**Equus caballus ADP-ribosylation factor-like protein 3 (ARL3) [A0A9L0SR03]**

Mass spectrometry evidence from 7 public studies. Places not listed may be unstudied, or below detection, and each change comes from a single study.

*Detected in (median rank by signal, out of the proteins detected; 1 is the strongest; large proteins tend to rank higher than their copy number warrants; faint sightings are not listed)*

- articular cartilage — #460 of 3000 (1 study)
- left atrium — #740 of 3100 (3 studies, 490 to 1200)
- right atrium — #890 of 3900 (2 studies, 520 to 1300)
- superficial digital flexor tendon — #1000 of 4600 (1 study)
- deep digital flexor tendon — #970 of 3900 (1 study)
- common digital extensor tendon — #970 of 3800 (1 study)
- left ventricle — #1100 of 3600 (2 studies, 650 to 1600)
- right ventricle — #1400 of 4600 (1 study)
- endometrium — #1000 of 2000 (1 study)
- myofibroblasts — #1400 of 3200 (1 study)